**Serine-threonine kinase receptor-associated protein (CTHT_0004040) in Chaetomium thermophilum**

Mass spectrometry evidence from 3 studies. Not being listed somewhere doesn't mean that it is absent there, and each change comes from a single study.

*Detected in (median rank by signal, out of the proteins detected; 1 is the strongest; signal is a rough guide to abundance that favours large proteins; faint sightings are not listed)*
mycelium [no. 1300 of 3700 (1 study)]
cultured cells [no. 2000 of 5000 (1 study)]

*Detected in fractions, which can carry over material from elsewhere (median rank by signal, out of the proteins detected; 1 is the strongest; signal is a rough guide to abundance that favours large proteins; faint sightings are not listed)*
cultured cells, high-molecular-weight SEC fractions [no. 790 of 3000 (1 study)]